Title: Polar metabolites in raw Russet potato tubers (Solanum tuberosum)

Russet potatoes from grocery stores were prepared as commonly eaten, chopped, freeze-dried and ground. Water-soluble small molecules were profiled by reversed-phase LC-MS in positive ion mode, which captures amino acids, amines and choline compounds well. Free asparagine in potato is of interest because it reacts with sugars during frying to form acrylamide.

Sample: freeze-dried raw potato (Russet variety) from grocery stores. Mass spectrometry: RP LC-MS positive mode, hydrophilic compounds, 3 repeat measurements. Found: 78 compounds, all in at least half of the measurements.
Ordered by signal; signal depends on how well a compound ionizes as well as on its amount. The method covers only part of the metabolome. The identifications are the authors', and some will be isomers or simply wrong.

Asparagine; Glutamine; Arginine; Phenylalanine; Valine; Isoleucine; Glutamic acid; Proline; Choline; Aspartic acid; Leucine; Methionine; Tyrosine; Lysine; Tryptophan; Threonine; Trigonelline; Serine; Alanine; Glycerophosphocholine; Phosphocholine; Phosphate; N-Methylproline.
Hydroxyproline; N6,N6-Dimethyllysine; N-Monomethylarginine; beta-Alanine; Nicotinic acid riboside; Nicotianamine; Adenosine; Ornithine; N-Methyl-GABA; Glutathione; Acetylcholine; N6,N6,N6-Trimethyllysine; Glycine; Glycerophosphoethanolamine; Tyramine; Pyridoxine; 1-Methyladenine; Pyridoxamine; Citrulline; N6-Methyllysine; Methionine sulfoxide; Nicotinic acid; Hypotaurine.
Feruloylputrescine; DOPA; Glutathione disulfide; N-Acetylglucosamine or N-Acetylgalactosamine; Kynurenine; gamma-Glutamylglutamine; 5'-Methylthioadenosine; S-Methylcysteine; Nicotinamide riboside; Glycerol 3-phosphate; Thiamine; Nicotinamide; S-Carboxymethylcysteine; Glutamic acid gamma-methyl ester; N-Acetylserine; 1-Methyladenosine; Oxindolylalanine; 4-Guanidinobutanoic acid; 3-Phosphoglyceric acid; Methionine sulfone; Cysteine-glutathione disulfide; N-Acetylarginine; Spermidine.
N2,N2-Dimethylguanosine; Thioproline; Cysteinylglycine; Pyridoxal; Imidazoleacetic acid; Glycerophosphoserine (tentative); 2-Pyrrolidinone; Sedoheptulose 7-phosphate; N-Acetylhistidine.

Asparagine and glutamine lead, matching the well-known dominance of these amides among free amino acids in potato tubers. Aromatic and branched-chain amino acids follow. The hydroxycinnamic acid amide feruloylputrescine, typical of solanaceous plants, is detected.